Sus scrofa DLG3 Discs large MAGUK scaffold protein 3

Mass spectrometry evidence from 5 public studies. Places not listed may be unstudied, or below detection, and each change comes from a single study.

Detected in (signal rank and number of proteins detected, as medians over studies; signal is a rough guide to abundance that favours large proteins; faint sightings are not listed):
cerebral cortex: #1200 of 4600 (1 study)
caudate nucleus: #1600 of 5100 (1 study)
stomach pylorus: #1500 of 3000 (1 study)
pancreas: #2900 of 6900 (1 study)
distal colon: #2200 of 3200 (1 study)
pituitary gland: #3500 of 6400 (1 study)
pancreatic ductal organoids: #4300 of 8300 (1 study)